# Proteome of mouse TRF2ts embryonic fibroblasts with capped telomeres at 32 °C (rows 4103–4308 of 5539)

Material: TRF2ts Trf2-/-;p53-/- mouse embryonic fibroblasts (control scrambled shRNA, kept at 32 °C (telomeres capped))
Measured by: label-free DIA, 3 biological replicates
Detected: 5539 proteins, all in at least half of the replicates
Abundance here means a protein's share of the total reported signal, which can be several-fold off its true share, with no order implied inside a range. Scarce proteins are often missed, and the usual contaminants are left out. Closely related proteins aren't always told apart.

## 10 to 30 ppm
gene,description
Arhgap5,Rho GTPase-activating protein 5
Atp11c,Phospholipid-transporting ATPase 11C
Auh,"Methylglutaconyl-CoA hydratase, mitochondrial"
Brcc3,Lys-63-specific deubiquitinase BRCC36
Cacnb2,Voltage-dependent L-type calcium channel subunit beta-2
Ccnk,Cyclin-K
Cdc16,Cell division cycle protein 16 homolog
Dtx2,Probable E3 ubiquitin-protein ligase DTX2
Fhdc1,FH2 domain-containing protein 1
Fkbpl,FK506-binding protein-like
Fnbp1,Formin-binding protein 1
Gemin2,Gem-associated protein 2
Gorab,RAB6-interacting golgin
Hdhd2,Haloacid dehalogenase-like hydrolase domain-containing protein 2
Hip1r,Huntingtin-interacting protein 1-related protein
Kansl1,KAT8 regulatory NSL complex subunit 1
Lzts2,Leucine zipper putative tumor suppressor 2
Max,Protein max
Mia2,Melanoma inhibitory activity protein 2
Mrpl34,Large ribosomal subunit protein bL34m
Mrps24,Small ribosomal subunit protein uS3m
Mta3,Metastasis-associated protein MTA3
Ndufaf5,"Arginine-hydroxylase NDUFAF5, mitochondrial"
Pdia5,Protein disulfide-isomerase A5
Polr2m,DNA-directed RNA polymerase II subunit GRINL1A
Ptgr3,Prostaglandin reductase-3
Rgs10,Regulator of G-protein signaling 10
Septin6,Septin-6
Sirt2,NAD-dependent protein deacetylase sirtuin-2
Strbp,Spermatid perinuclear RNA-binding protein
Stt3b,Dolichyl-diphosphooligosaccharide--protein glycosyltransferase subunit STT3B
Stxbp6,Syntaxin-binding protein 6
Supt7l,STAGA complex 65 subunit gamma
Tacc1,Transforming acidic coiled-coil-containing protein 1
Tbc1d22a,TBC1 domain family member 22A
Tbp,TATA-box-binding protein
Tle5,TLE family member 5
Trim27,Zinc finger protein RFP
Trmt1l,tRNA (guanine(27)-N(2))-dimethyltransferase
Ttf1,Transcription termination factor 1
Ubxn6,UBX domain-containing protein 6
Usp6nl,USP6 N-terminal-like protein
Yipf6,Protein YIPF6
Zc3h8,Zinc finger CCCH domain-containing protein 8
Zfp57,Zinc finger protein 57
Znf12,Zinc finger protein 12
Znf219,Zinc finger protein 219

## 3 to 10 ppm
gene,description
Abhd12,Lysophosphatidylserine lipase ABHD12
Acadsb,"Short/branched chain specific acyl-CoA dehydrogenase, mitochondrial"
Actr1b,Beta-centractin
Adgra2,Adhesion G protein-coupled receptor A2
Aftph,Aftiphilin
Amot,Angiomotin
Ankrd54,Ankyrin repeat domain-containing protein 54
Armcx3,Armadillo repeat-containing X-linked protein 3
Atad2,ATPase family AAA domain-containing protein 2
Atg7,Ubiquitin-like modifier-activating enzyme ATG7
Babam2,BRISC and BRCA1-A complex member 2
Bcas3,BCAS3 microtubule associated cell migration factor
Bcr,Breakpoint cluster region protein
Bicd1/Bicd2,Protein bicaudal D homolog 1
Caap1,Caspase activity and apoptosis inhibitor 1
Cand2,Cullin-associated NEDD8-dissociated protein 2
Ccdc167,Coiled-coil domain-containing protein 167
Cdk5,Cyclin-dependent kinase 5
Cdk5rap1,Mitochondrial tRNA methylthiotransferase CDK5RAP1
Cdyl,Chromodomain Y-like protein
Cenpu,Centromere protein U
Cep131,Centrosomal protein of 131 kDa
Cep250,Centrosome-associated protein CEP250
Cnot4,CCR4-NOT transcription complex subunit 4
Cnot8,CCR4-NOT transcription complex subunit 8
Col6a2,Collagen alpha-2(VI) chain
Cops7b,COP9 signalosome complex subunit 7b
Coq3,"Ubiquinone biosynthesis O-methyltransferase, mitochondrial"
Coq4,"Ubiquinone biosynthesis protein COQ4 homolog, mitochondrial"
Cpq,Carboxypeptidase Q
Dmd,Dystrophin
Dpm1,Dolichol-phosphate mannosyltransferase subunit 1
Eci3/Eci2,"Enoyl-CoA delta isomerase 3, peroxisomal"
Elf1,ETS-related transcription factor Elf-1
Ephb4,Ephrin type-B receptor 4
Esyt2,Extended synaptotagmin-2
Ezh1/Ezh2,Histone-lysine N-methyltransferase EZH1
Fam76a,Protein FAM76A
Fblim1,Filamin-binding LIM protein 1
Gan,Gigaxonin
Ggct,Gamma-glutamylcyclotransferase
Gjc1,Gap junction gamma-1 protein
Gnpnat1,Glucosamine 6-phosphate N-acetyltransferase
Golga4,Golgin subfamily A member 4
Gramd4,GRAM domain-containing protein 4
Gtf3c4,General transcription factor 3C polypeptide 4
Gzf1,GDNF-inducible zinc finger protein 1
Heatr6,HEAT repeat-containing protein 6
Hmgn3,High mobility group nucleosome-binding domain-containing protein 3
Hyi,Putative hydroxypyruvate isomerase
Igf1r,Insulin-like growth factor 1 receptor
Ints14,Integrator complex subunit 14
Irs2,Insulin receptor substrate 2
Jmy,Junction-mediating and -regulatory protein
Kat5,Histone acetyltransferase KAT5
Kctd10,BTB/POZ domain-containing adapter for CUL3-mediated RhoA degradation protein 3
Kdm5c,Lysine-specific demethylase 5C
Krt7,"Keratin, type II cytoskeletal 7"
Kyat3,Kynurenine--oxoglutarate transaminase 3
Lamtor2,Ragulator complex protein LAMTOR2
Loxl1,Lysyl oxidase homolog 1
Magee1,Melanoma-associated antigen E1
Melk,Maternal embryonic leucine zipper kinase
Mff,Mitochondrial fission factor
Mga,MAX gene-associated protein
Mgat1,"Alpha-1,3-mannosyl-glycoprotein 2-beta-N-acetylglucosaminyltransferase"
Mier1,Mesoderm induction early response protein 1
Mplkip,M-phase-specific PLK1-interacting protein
Mrpl40,Large ribosomal subunit protein mL40
Mrps12,Small ribosomal subunit protein uS12m
Mrps2,Small ribosomal subunit protein uS2m
Mrrf,"Ribosome-recycling factor, mitochondrial"
Msra,Mitochondrial peptide methionine sulfoxide reductase
Mtres1,Mitochondrial transcription rescue factor 1
Ndufb5,"NADH dehydrogenase [ubiquinone] 1 beta subcomplex subunit 5, mitochondrial"
Nedd4l,E3 ubiquitin-protein ligase NEDD4-like
Nme4,"Nucleoside diphosphate kinase, mitochondrial"
Nnt,"NAD(P) transhydrogenase, mitochondrial"
Nol9,Polynucleotide 5'-hydroxyl-kinase NOL9
Nr2c2,Nuclear receptor subfamily 2 group C member 2
Nrp1,Neuropilin-1
Nup188,Nucleoporin NUP188
Ofd1,Centriole and centriolar satellite protein OFD1
Ogfod3,2-oxoglutarate and iron-dependent oxygenase domain-containing protein 3
Otulin,Ubiquitin thioesterase otulin
Pak3,Serine/threonine-protein kinase PAK 3
Pank2,"Pantothenate kinase 2, mitochondrial"
Parg,Poly(ADP-ribose) glycohydrolase
Pcca,"Propionyl-CoA carboxylase alpha chain, mitochondrial"
Peg3,Paternally-expressed gene 3 protein
Pfkp,"ATP-dependent 6-phosphofructokinase, platelet type"
Pgs1,"CDP-diacylglycerol--glycerol-3-phosphate 3-phosphatidyltransferase, mitochondrial"
Phf14,PHD finger protein 14
Pik3r4,Phosphoinositide 3-kinase regulatory subunit 4
Polr2g,DNA-directed RNA polymerase II subunit RPB7
Polrmt,"DNA-directed RNA polymerase, mitochondrial"
Ppip5k1/Ppip5k2,Inositol hexakisphosphate and diphosphoinositol-pentakisphosphate kinase 1
Ppp2r5e,Serine/threonine-protein phosphatase 2A 56 kDa regulatory subunit epsilon isoform
Pwwp2a,PWWP domain-containing protein 2A
Raf1,RAF proto-oncogene serine/threonine-protein kinase
Rbck1,RanBP-type and C3HC4-type zinc finger-containing protein 1
Rc3h1,Roquin-1
Rmdn3,Regulator of microtubule dynamics protein 3
Rnaseh2a,Ribonuclease H2 subunit A
Rybp,RING1 and YY1-binding protein
Sars2,"Serine--tRNA ligase, mitochondrial"
Sass6,Spindle assembly abnormal protein 6 homolog
Septin5,Septin-5
Setdb1,Histone-lysine N-methyltransferase SETDB1
Sh3bp4,SH3 domain-binding protein 4
Sike1,Suppressor of IKBKE 1
Slc29a1,Equilibrative nucleoside transporter 1
Slc33a1,Acetyl-coenzyme A transporter 1
Smg1,Serine/threonine-protein kinase SMG1
Smpd2,Sphingomyelin phosphodiesterase 2
Smpd4,Sphingomyelin phosphodiesterase 4
Snapc1,snRNA-activating protein complex subunit 1
Snrnp35,U11/U12 small nuclear ribonucleoprotein 35 kDa protein
Spry4,Protein sprouty homolog 4
Spty2d1,Protein SPT2 homolog
Stag2,Cohesin subunit SA-2
Stard13,StAR-related lipid transfer protein 13
Suv39h1,Histone-lysine N-methyltransferase SUV39H1
Svil,Supervillin
Synj1,Synaptojanin-1
Taf6,Transcription initiation factor TFIID subunit 6
Tars2,"Threonine--tRNA ligase, mitochondrial"
Tbl2,Transducin beta-like protein 2
Tcaf1,TRPM8 channel-associated factor 1
Tgfbr3,Transforming growth factor beta receptor type 3
Timm29,Mitochondrial import inner membrane translocase subunit Tim29
Tln2,Talin-2
Tmem41b,Transmembrane protein 41B
Tnfrsf10b,Tumor necrosis factor receptor superfamily member 10B
Tpst2,Protein-tyrosine sulfotransferase 2
Trim33,E3 ubiquitin-protein ligase TRIM33
Trrap,Transformation/transcription domain-associated protein
Ttll2,Probable tubulin polyglutamylase TTLL2
Ube2e2,Ubiquitin-conjugating enzyme E2 E2
Ube2h,Ubiquitin-conjugating enzyme E2 H
Ubxn7,UBX domain-containing protein 7
Usf2,Upstream stimulatory factor 2
Usp34,Ubiquitin carboxyl-terminal hydrolase 34
Utp25,U3 small nucleolar RNA-associated protein 25 homolog
Vangl1,Vang-like protein 1
Vps50,Syndetin
Wasf1,Actin-binding protein WASF1
Washc5,WASH complex subunit 5
Wbp4,WW domain-binding protein 4
Wdfy3,WD repeat and FYVE domain-containing protein 3
Wdr26,WD repeat-containing protein 26
Wdr91,WD repeat-containing protein 91
Zc3hav1l,Zinc finger CCCH-type antiviral protein 1-like
Zfand6,AN1-type zinc finger protein 6
Zfyve27,Protrudin
Zmym4,Zinc finger MYM-type protein 4
Znf598,E3 ubiquitin-protein ligase ZNF598
Znf687,Zinc finger protein 687
Zzef1,Zinc finger ZZ-type and EF-hand domain-containing protein 1